PPIC Peptidyl-prolyl cis-trans isomerase C, Homo sapiens (entries 1 to 279 of 558)

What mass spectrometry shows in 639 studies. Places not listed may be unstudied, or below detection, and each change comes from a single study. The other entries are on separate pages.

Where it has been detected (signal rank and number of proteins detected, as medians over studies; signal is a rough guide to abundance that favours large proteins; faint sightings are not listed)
- seminal plasma [#170 of 780 (1 study)]
- semen [#310 of 1800 (1 study)]
- articular chondrocytes [#680 of 7200 (1 study)]
- choroid plexus organoids [#710 of 6300 (1 study)]
- BJ fibroblasts [#460 of 2500 (1 study)]
- NP/inner annulus fibrosus [#300 of 990 (1 study)]
- IMR-90 cells [#820 of 7500 (1 study)]
- nucleus pulposus [#280 of 830 (1 study)]
- inner annulus fibrosus [#300 of 970 (1 study)]
- carotid atherosclerotic plaque [#690 of 4400 (1 study)]
- bone marrow mesenchymal stromal cells [#760 of 4800 (2 studies, 400 to 1100)]
- blood outgrowth endothelial cells [#1000 of 8300 (1 study)]
- articular cartilage [#690 of 3800 (2 studies, 420 to 960)]
- hepatic stellate cells [#890 of 6400 (1 study)]
- cytotrophoblast progenitor cells [#620 of 2900 (1 study)]
- aqueous humor [#460 of 1500 (2 studies, 400 to 520)]
- liver endothelial cells [#1100 of 8400 (1 study)]
- MDA-MB-415 cells [#790 of 4000 (1 study)]
- dermal fibroblasts [#930 of 5700 (9 studies, middle half 710 to 1500)]
- SaOS-2 cells [#920 of 5400 (2 studies, 500 to 1300)]
- HCC1937 cells [#810 of 4100 (1 study)]
- osteoblasts [#1100 of 7100 (1 study)]
- iPSC-derived endothelial cells [#1100 of 6700 (1 study)]
- KGN cells [#880 of 4100 (3 studies, 550 to 2000)]
- bone marrow stromal cells [#740 of 2800 (2 studies, 640 to 840)]
- cancer-associated fibroblasts [#1200 of 6700 (2 studies, 610 to 1700)]
- bone marrow stromal stem cells [#860 of 3700 (1 study)]
- skeletal muscle myotubes [#850 of 3600 (1 study)]
- astrocytes [#1000 of 4800 (2 studies, 400 to 1600)]
- sputum [#640 of 1800 (3 studies, 600 to 940)]
- tear fluid [#800 of 2700 (6 studies, 380 to 1700)]
- cardiac fibroblasts [#870 of 3200 (2 studies, 490 to 1300)]
- cerebrospinal fluid [#510 of 1100 (9 studies, middle half 490 to 520)]
- coronary artery smooth muscle cells [#1000 of 4000 (1 study)]
- N/TERT-1 keratinocytes [#1300 of 6900 (1 study)]
- endothelial colony forming cells [#1500 of 8300 (1 study)]
- glioblastoma cells [#1400 of 7200 (3 studies, 900 to 4200)]
- low-grade serous ovarian carcinoma cell lines [#1200 of 5500 (1 study)]
- kidney endothelial cells [#1500 of 8500 (1 study)]
- hepatocyte-like cells [#940 of 3300 (1 study)]
- outer annulus fibrosus [#640 of 1500 (1 study)]
- NCH82 cells [#840 of 2600 (1 study)]
- jejunal enteroids [#1400 of 6700 (1 study)]
- brain endothelial cells [#1600 of 8500 (1 study)]
- Merkel cell carcinoma xenograft tumor (Homo sapiens with Mus musculus) [#1800 of 11000 (1 study)]
- PANC-1 and stellate cell co-culture [#800 of 2200 (1 study)]
- lung endothelial cells [#1600 of 8500 (1 study)]
- coronary artery endothelial cells [#1200 of 4700 (3 studies, 420 to 1700)]
- umbilical vein endothelial cells [#1300 of 5900 (3 studies, 1200 to 3900)]
- skin organoid epidermis [#1500 of 7100 (1 study)]
- endometrium [#1100 of 4000 (1 study)]
- skin fibroblasts [#1100 of 4100 (8 studies, middle half 930 to 1500)]
- bone marrow mesenchymal progenitor cells [#1000 of 3500 (1 study)]
- urine [#850 of 2200 (5 studies, 710 to 1100)]
- hepatic progenitor cells [#1100 of 3400 (1 study)]
- SNU-387 cells [#1400 of 6300 (2 studies, 1200 to 1700)]
- prostate cancer organoids [#1600 of 7100 (1 study)]
- CuFi-5 cells [#1100 of 3700 (1 study)]
- OV231 cells [#1600 of 7200 (1 study)]
- pluripotent stem cells [#1400 of 5600 (1 study)]
- HFFF-TERT fibroblasts (Homo sapiens with human cytomegalovirus) [#1400 of 5800 (1 study)]
- thyroid [#890 of 2200 (1 study)]
- iPSC-derived cardiomyocytes [#1500 of 6100 (6 studies, 860 to 5100)]
- amniotic fluid cells [#900 of 2200 (2 studies, 790 to 1000)]
- pancreatic stellate cells [#610 of 1000 (1 study)]
- HGEK-16 gingival keratinocytes (Homo sapiens with Aggregatibacter aphrophilus) [#1100 of 3300 (1 study)]
- fibroblasts (Homo sapiens with Human betaherpesvirus 5) [#1600 of 6900 (1 study)]
- cardiac endothelial cells [#1800 of 8400 (1 study)]
- MDA-MB-468 cells [#1500 of 5600 (3 studies, 1400 to 2800)]
- HGEK-16 gingival keratinocytes (Homo sapiens with Aggregatibacter actinomycetemcomitans) [#1200 of 3300 (1 study)]
- cholangiocytes [#1700 of 7500 (1 study)]
- stratum corneum [#1200 of 3500 (1 study)]
- AC16 cells [#1600 of 6500 (2 studies, 1500 to 1700)]
- adipose-derived stem cells [#1100 of 3100 (1 study)]
- iPSC-derived astrocytes [#1700 of 6800 (4 studies, 680 to 2100)]
- WI-38 cells [#1000 of 2500 (1 study)]
- myoblasts [#1200 of 3400 (1 study)]
- HGEK-16 gingival keratinocytes [#1200 of 3100 (1 study)]
- mammary epithelial and breast cancer cell lines [#1400 of 4300 (1 study)]
- fibroblasts [#1700 of 6800 (5 studies, 510 to 3000)]
- SW1463 cells [#2000 of 8600 (1 study)]
- bone marrow mesenchymal stem cells [#1300 of 4000 (3 studies, 780 to 1600)]
- BEAS-2B cells [#1500 of 5100 (2 studies, 1300 to 1700)]
- HGEK-16 gingival keratinocytes (Homo sapiens with Aggregatibacter aphrophilus with Aggregatibacter actinomycetemcomitans) [#1200 of 3300 (1 study)]
- luminal progenitor cells [#1700 of 5800 (1 study)]
- myotubes [#1300 of 3500 (2 studies, 1200 to 1400)]
- gingival epithelial cells [#740 of 1100 (1 study)]
- SGBS preadipocytes [#1100 of 2600 (1 study)]
- bronchoalveolar lavage fluid [#1500 of 4600 (1 study)]
- HPNE cells [#1600 of 4900 (1 study)]
- cultured breast cell line [#1900 of 6900 (1 study)]
- myoblasts (Homo sapiens with Zika virus) [#1300 of 3300 (1 study)]
- endometrial stromal cells [#820 of 1300 (1 study)]
- Hs68 cells [#790 of 1200 (1 study)]
- MCF-7 cells [#1700 of 4800 (26 studies, middle half 1400 to 2000)]
- HBLAK cells [#1200 of 2400 (1 study)]
- stem cell-derived islets [#1600 of 4700 (1 study)]
- sonicate fluid [#1300 of 2700 (1 study)]
- podocytes [#1300 of 2700 (2 studies, 1100 to 1400)]
- HFF-1 cells (Homo sapiens with Human betaherpesvirus 5) [#1700 of 5100 (1 study)]
- pericytes [#2000 of 6500 (1 study)]
- OVCAR-3 cells [#2300 of 8700 (2 studies, 1700 to 2900)]
- aortic endothelial cells [#1900 of 6100 (2 studies, 1600 to 2200)]
- cultured adipocytes [#1900 of 6000 (1 study)]
- DAOY cells [#1900 of 5900 (2 studies, 1300 to 2500)]
- MCF10A cells [#2000 of 6300 (7 studies, 1200 to 2500)]
- pancreatic duct-like organoids [#1800 of 5200 (2 studies, 1600 to 2000)]
- HFF-1 cells [#1700 of 4700 (4 studies, 970 to 2200)]
- NCI-H292 cells [#1100 of 2000 (1 study)]
- RT-112 cells [#1300 of 2600 (2 studies, 860 to 1700)]
- metastatic pancreatic ductal adenocarcinoma tumor [#2100 of 7000 (1 study)]
- 786-O cells [#1000 of 1600 (1 study)]
- T47D cells [#1600 of 4300 (8 studies, middle half 1300 to 2000)]
- pericytes (Homo sapiens with Human immunodeficiency virus 1 with Severe acute respiratory syndrome coronavirus 2) [#2000 of 6500 (1 study)]
- epidermis of skin equivalent [#1500 of 3700 (1 study)]
- HUVEC [#2100 of 6500 (5 studies, 1500 to 3000)]
- valve interstitial cells [#2200 of 7600 (1 study)]
- mesenchymal stem cells [#1500 of 3300 (3 studies, 240 to 3000)]
- Caki-1 cells [#1200 of 2200 (1 study)]
- HEK293 Flp-In cells [#2400 of 8400 (1 study)]
- RCC4 cells [#2100 of 6300 (1 study)]
- THP-1 macrophages [#1900 of 5500 (3 studies, 1900 to 2200)]
- synovial fibroblasts [#1700 of 4100 (2 studies, 1400 to 2000)]
- amnion [#1200 of 2100 (1 study)]
- Tig120 fibroblasts [#1600 of 3500 (1 study)]
- oral squamous cell carcinoma [#1800 of 4600 (1 study)]
- KYSE-270 cells [#2400 of 8300 (1 study)]
- 2-cell embryo [#2100 of 6100 (1 study)]
- cancer cell lines [#2200 of 6600 (1 study)]
- meibomian gland carcinoma cells [#1700 of 3800 (1 study)]
- cardiac organoids [#2000 of 5200 (2 studies, 1800 to 2200)]
- UMRC-2 cells [#1300 of 2400 (1 study)]
- PEO1 cells [#2200 of 6300 (1 study)]
- HT-29 cells [#2500 of 8300 (4 studies, 1700 to 4400)]
- pancreatic cancer cells [#2100 of 5900 (2 studies, 1600 to 2600)]
- intestinal organoid monolayers (Homo sapiens with microbial community) [#2200 of 6300 (1 study)]
- astrocytes (Homo sapiens with Human immunodeficiency virus 1 with Severe acute respiratory syndrome coronavirus 2) [#2100 of 5600 (1 study)]
- Calu-3 cells [#2400 of 7400 (2 studies, 1800 to 3000)]
- TIG-3 cells [#2300 of 6700 (1 study)]
- HaCaT cells [#2600 of 8400 (3 studies, 610 to 5200)]
- cartilage chondrocytes [#1600 of 3100 (1 study)]
- head and neck squamous cell carcinoma tumor [#2700 of 9200 (1 study)]
- OE19 cells [#1600 of 3200 (1 study)]
- colorectal tumor [#2600 of 8000 (2 studies, 2200 to 2900)]
- limbal epithelial stem cells [#1800 of 4100 (1 study)]
- EA.hy926 cells [#2500 of 7900 (2 studies, 1500 to 3600)]
- astrocytes (Homo sapiens with Severe acute respiratory syndrome coronavirus 2) [#2100 of 5600 (1 study)]
- HFFF-TERT fibroblasts [#2400 of 6900 (2 studies, 1600 to 3300)]
- 3D bone model [#1700 of 3300 (1 study)]
- skin tumor [#2300 of 6500 (1 study)]
- NCI-H23 cells [#2300 of 6100 (2 studies, 2100 to 2400)]
- HBEC3-KT cells [#2000 of 4600 (1 study)]
- breast cell lines [#1400 of 2300 (1 study)]
- DU145 cells [#2300 of 6000 (1 study)]
- BT-549 cells [#2500 of 7000 (3 studies, 2200 to 4900)]
- LN-229 cells [#1600 of 2900 (1 study)]
- HFFF2 cells [#2500 of 6700 (1 study)]
- liver metastasis [#2500 of 7000 (1 study)]
- dermal microvascular endothelial cells [#2500 of 6700 (2 studies, 2300 to 2700)]
- lentoid bodies [#2800 of 8700 (1 study)]
- HFFF-TERT fibroblasts (Homo sapiens with Vaccinia virus) [#2500 of 6900 (2 studies, 1700 to 3300)]
- Calu-3 cells (Homo sapiens with Severe acute respiratory syndrome coronavirus 2) [#2600 of 7400 (4 studies, 1500 to 3500)]
- pericytes (Homo sapiens with Severe acute respiratory syndrome coronavirus 2) [#2400 of 6500 (1 study)]
- iPSC-derived cardiac cells [#2500 of 6800 (1 study)]
- Panc-1 cells [#2400 of 6200 (6 studies, 1100 to 3100)]
- LM2 cells [#2600 of 7400 (1 study)]
- U251 cells [#1800 of 3600 (1 study)]
- NCI-H1650 cells [#1800 of 3300 (1 study)]
- U2OS cells [#2500 of 6500 (14 studies, middle half 2200 to 3100)]
- osteosarcoma cells [#2600 of 7100 (1 study)]
- heart [#2000 of 4300 (2 studies, 1500 to 2600)]
- colon organoids [#2600 of 6800 (1 study)]
- bile duct [#2100 of 4600 (1 study)]
- GAMG cells [#2600 of 7000 (2 studies, 1900 to 3300)]
- DLD-1 cells [#2800 of 7800 (4 studies, 2000 to 3600)]
- Hs 578T cells [#2400 of 5600 (2 studies, 2200 to 2500)]
- NCI-H1975 cells [#2800 of 7900 (1 study)]
- Ishikawa cells [#2000 of 3900 (1 study)]
- A-498 cells [#2700 of 7400 (1 study)]
- gingival crevicular fluid (Homo sapiens with microbial community) [#1600 of 2500 (1 study)]
- lung adenocarcinoma cells [#2700 of 7100 (2 studies, 510 to 4900)]
- dental pulp stem cells [#2100 of 4400 (1 study)]
- jejunal mucosa [#2600 of 6400 (1 study)]
- A431 cells [#2900 of 7900 (3 studies, 2400 to 3600)]
- SK-OV-3 cells [#2000 of 3900 (3 studies, 1600 to 2300)]
- PC-3 cells [#2700 of 7200 (6 studies, 2200 to 4800)]
- MEG-01 cells [#2800 of 7300 (2 studies, 1600 to 3900)]
- HPAF-II cells [#2300 of 4900 (1 study)]
- NUGC-4 cells [#1600 of 2300 (1 study)]
- olfactory neuroepithelial cells [#1800 of 2900 (1 study)]
- skin [#2400 of 5300 (2 studies, 1400 to 3400)]
- brown adipocytes [#1800 of 3100 (1 study)]
- A549 cells [#2900 of 8000 (10 studies, middle half 2300 to 4800)]
- bronchial epithelial cells [#2000 of 3700 (1 study)]
- fibroblasts (Homo sapiens with Murine respirovirus) [#2800 of 7300 (1 study)]
- midbrain organoids [#2600 of 6300 (1 study)]
- keratinocytes [#2100 of 4000 (5 studies, 1800 to 2900)]
- SK-N-SH cells [#1900 of 3300 (1 study)]
- fibroblasts (Homo sapiens with human cytomegalovirus) [#2700 of 6600 (1 study)]
- U-87 MG cells [#3000 of 7900 (2 studies, 2200 to 3700)]
- embryonic stem cells [#2800 of 7200 (1 study)]
- HEK293T cells [#2800 of 7100 (19 studies, middle half 2300 to 3800)]
- HMC3 cells [#3000 of 8100 (2 studies, 2900 to 3100)]
- giant cell tumor of bone cells [#2800 of 7000 (1 study)]
- A549 cells (Homo sapiens with Influenza A virus) [#2900 of 7300 (2 studies, 1900 to 3900)]
- H4 neuroglioma cells [#2000 of 3500 (1 study)]
- SCC-25 cells [#1900 of 3300 (1 study)]
- sperm [#1900 of 3300 (4 studies, 640 to 3000)]
- prostate cancer cells [#3100 of 8400 (2 studies, 3000 to 3200)]
- BLM cells [#3000 of 7700 (1 study)]
- placenta barrier model [#2800 of 7000 (1 study)]
- BT-474 cells [#2600 of 5800 (4 studies, 2100 to 2900)]
- SK-N-SH cells (Homo sapiens with West Nile virus) [#1900 of 3200 (1 study)]
- skeletal muscle [#2200 of 4200 (5 studies, 1100 to 3100)]
- patient-derived tumoroids [#2800 of 6600 (1 study)]
- intracellular in epithelial cells (Pseudomonas aeruginosa with Homo sapiens) [#2200 of 4200 (1 study)]
- soleus muscle [#2100 of 3600 (1 study)]
- intestinal epithelial cell monolayers [#2600 of 5500 (1 study)]
- SK-N-SH cells (Homo sapiens with Japanese encephalitis virus) [#2000 of 3200 (1 study)]
- BT-20 cells [#2700 of 6000 (2 studies, 800 to 4600)]
- esophageal epithelium [#1700 of 2500 (1 study)]
- kidney tubular epithelial cells [#3300 of 9200 (1 study)]
- MO3.13 cells [#2000 of 3100 (1 study)]
- SU.86.86 cells [#3100 of 7900 (1 study)]
- H1299 cells [#2700 of 5900 (2 studies, 2400 to 3000)]
- PSN1 cells [#3300 of 8900 (1 study)]
- Capan-2 cells [#2500 of 4900 (1 study)]
- MCF7 and T47D cells [#3000 of 7400 (1 study)]
- brain microvascular endothelial cells [#2500 of 4900 (5 studies, 2000 to 2700)]
- pancreatic tumor [#3300 of 8200 (2 studies, 3200 to 3300)]
- EGI-1 cells [#2700 of 5800 (1 study)]
- anterior lens capsule [#2700 of 5500 (1 study)]
- UM-UC-3 cells [#2000 of 3100 (1 study)]
- MRC-5 cells [#2500 of 4700 (2 studies, 2200 to 2800)]
- neuroepithelial stem cells [#2100 of 3200 (1 study)]
- H441 cells [#3200 of 7700 (2 studies, 2900 to 3600)]
- T-REx-293 cells [#3500 of 8900 (1 study)]
- liver sinusoidal endothelial cells [#3000 of 6800 (1 study)]
- aortic valve [#2300 of 3800 (1 study)]
- induced hepatocytes [#2800 of 5900 (1 study)]
- Flp-In 293 cells [#3200 of 7700 (1 study)]
- Caco-2 cells [#3100 of 7100 (2 studies, 2900 to 3400)]
- GP2d cells [#2900 of 6200 (1 study)]
- HT-1080 cells [#3100 of 6600 (4 studies, 2300 to 3300)]
- BeWo b30 cells [#2400 of 4000 (1 study)]
- colon mucosa [#2700 of 4900 (1 study)]
- pancreas [#3000 of 6200 (3 studies, 2300 to 3200)]
- ERα-CALUX cells [#2600 of 4700 (1 study)]
- N/TERT keratinocytes [#2600 of 4700 (1 study)]
- MRC-5 cells (Homo sapiens with Simian adenovirus Y25 with Severe acute respiratory syndrome coronavirus 2) [#2900 of 5900 (1 study)]
- MIA PaCa-2 cells [#3000 of 6100 (5 studies, 2400 to 4700)]
- stem cell-derived cardiomyocyte aggregates [#2400 of 4000 (1 study)]
- ARPE-19 cells [#3100 of 6600 (2 studies, 1500 to 4700)]
- OV81.2 cells [#3300 of 7200 (1 study)]
- colon [#2700 of 4800 (3 studies, 2200 to 2900)]
- lung [#3300 of 7300 (4 studies, 2000 to 5000)]
- NCI-H1568 cells [#3300 of 7200 (1 study)]
- iPSC-derived macrophages [#3300 of 7200 (2 studies, 3000 to 3600)]
- HCT116 cells [#3200 of 6700 (15 studies, middle half 3000 to 4400)]
- SUM159PT cells [#2900 of 5600 (4 studies, 1900 to 3800)]
- SKOV3-IP1 cells [#3100 of 6300 (1 study)]
- iPSC-derived podocytes [#2300 of 3400 (1 study)]
- MDA-MB-231 cells [#2700 of 4700 (17 studies, middle half 2000 to 2800)]
- HFFF2 cells (Homo sapiens with Human betaherpesvirus 5) [#3300 of 6800 (1 study)]
- LPS141 cells [#3200 of 6600 (1 study)]
- HMEC-1 cells [#2300 of 3300 (1 study)]
- Huh7 cells [#3600 of 7900 (6 studies, 2300 to 4600)]
- left ventricle [#3300 of 6700 (2 studies, 2600 to 4000)]
- THP-1 cells [#3100 of 5900 (8 studies, middle half 2600 to 3800)]
- VL-17A cells [#3100 of 6100 (1 study)]
- 22Rv1 cells [#3200 of 6300 (4 studies, 1100 to 3400)]
- germinal vesicle oocytes [#3100 of 6000 (1 study)]
- esophagus [#2400 of 3400 (3 studies, 1100 to 3600)]
- enteroids [#3200 of 6300 (1 study)]
- ovarian tumor [#3500 of 7300 (3 studies, 2800 to 3900)]
- trophectoderm-like cells [#3800 of 8600 (1 study)]
- melanoma [#3500 of 7400 (2 studies, 2300 to 4800)]
- dermal lymphatic endothelial cells [#2800 of 4600 (1 study)]
- K562 cells [#3600 of 7700 (3 studies, 2200 to 4800)]